Rattus norvegicus Exoc4 (Exocyst complex component 4)

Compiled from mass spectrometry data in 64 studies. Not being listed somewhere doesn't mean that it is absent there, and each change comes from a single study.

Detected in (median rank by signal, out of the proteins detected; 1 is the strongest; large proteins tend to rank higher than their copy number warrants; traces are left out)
• cardiac fibroblasts: #620 of 2800 (1 study)
• lateral septum: #720 of 3800 (1 study)
• neurointermediate lobe of pituitary: #1200 of 7400 (2 studies, 560 to 1800)
• skeletal muscle: #750 of 2600 (2 studies, 490 to 1000)
• INS-1 832/13 cells: #860 of 3200 (1 study)
• nucleus accumbens: #1200 of 5900 (2 studies, 1100 to 1300)
• prostate: #1000 of 3900 (1 study)
• Sertoli cells: #1100 of 4400 (1 study)
• frontal cortex: #1300 of 5800 (2 studies, 1000 to 1500)
• spinal cord: #1400 of 6200 (3 studies, 870 to 1900)
• hippocampus: #1200 of 4600 (8 studies, middle half 1000 to 1500)
• cardiomyocytes: #1200 of 4200 (2 studies, 860 to 1600)
• cortical neurons: #1300 of 4700 (1 study)
• medial amygdala: #1300 of 4500 (1 study)
• cerebellar white matter: #1400 of 4900 (1 study)
• medial prefrontal cortex: #1300 of 4500 (1 study)
• trigeminal ganglion: #1400 of 4800 (1 study)
• cerebellum molecular layer: #1400 of 5100 (1 study)
• INS-1E cells: #2100 of 10000 (1 study)
• brain: #1200 of 3300 (7 studies, 920 to 1900)
• NR8383 cells: #1600 of 6000 (1 study)
• spermatocytes: #1500 of 4300 (1 study)
• spleen: #1100 of 2600 (1 study)
• submandibular gland: #1700 of 4700 (1 study)
• primitive heart tube: #2200 of 7100 (1 study)
• neocortex: #1500 of 3300 (1 study)
• glomerulus: #2100 of 6200 (1 study)
• testis: #1400 of 2900 (3 studies, 1300 to 2400)
• spermatids: #1800 of 4200 (1 study)
• cerebral cortex: #1700 of 3900 (1 study)
• cultured neuronal cells: #2200 of 6300 (1 study)
• heart primordium: #2400 of 7200 (1 study)
• kidney: #2100 of 5100 (5 studies, 1100 to 2300)
• RCS cells: #1800 of 3400 (1 study)
• PC12 cells: #1700 of 2900 (2 studies, 660 to 2700)
• lung: #2300 of 5100 (3 studies, 1200 to 2300)
• R28 cells: #2100 of 4200 (1 study)
• INS-1 cells: #2400 of 5000 (1 study)
• kidney tubules: #2600 of 5900 (1 study)
• liver: #2000 of 3500 (7 studies, 1400 to 3400)
• heart: #2400 of 4400 (5 studies, 2100 to 3200)
• heart left ventricle: #2300 of 3400 (1 study)
• right ventricle: #2900 of 5300 (1 study)
• left ventricle: #3000 of 5400 (1 study)
• thymus: #2600 of 3800 (1 study)
• right atrium: #3200 of 5700 (1 study)
• left atrium: #3200 of 5600 (1 study)
• bone marrow mesenchymal stromal cells: #3700 of 7300 (1 study)

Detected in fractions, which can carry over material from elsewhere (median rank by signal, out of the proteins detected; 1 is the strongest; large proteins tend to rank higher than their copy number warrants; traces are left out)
• cultured neurons, membranes: #290 of 2300 (1 study)
• frontal cortex, synaptosomes: #980 of 6700 (1 study)
• INS-1E cells, cytoplasm: #1100 of 6800 (1 study)
• hippocampus, synaptoneurosomes: #980 of 3800 (1 study)
• L6 myoblasts, membranes: #1700 of 6200 (1 study)

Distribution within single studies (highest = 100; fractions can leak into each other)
• skeletal muscle 100, brain 40, kidney 30, lung 23, down to liver 10
• skeletal muscle 100, kidney 41, testis 34, lung 33
• fractions of INS-1E cells: cytoplasm 100, whole 32, membranes 17, nucleus 9

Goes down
• Torin1 vs untreated, Fam134a/b/c triple knockout — rat RCS chondrosarcoma cells — 1.6x (n=4)

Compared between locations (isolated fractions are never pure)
• cardiac fibroblasts vs cardiomyocytes — Rattus norvegicus — 1.5x higher (n=3)
• cytoplasm vs total lysate — Rattus norvegicus INS-1E cells — 2.2x higher (n=3)
• membrane fraction vs total lysate — Rattus norvegicus INS-1E cells — 2.4x lower (n=3)
• nucleus vs total lysate — Rattus norvegicus INS-1E cells — 3.9x lower (n=3)
• liver vs brain — Rattus norvegicus — 3.9x lower (n=8, technical repeats)
• skeletal muscle vs heart — Rattus norvegicus — 11x higher (n=8, technical repeats)
• leg muscle vs kidney — Rattus norvegicus — 2.7x higher (n=4)

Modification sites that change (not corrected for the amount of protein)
• S226 phosphorylation (Q62824): cyclosporine A (3 days) vs saline vehicle — kidney of Wistar rats — 1.7x higher (n=4)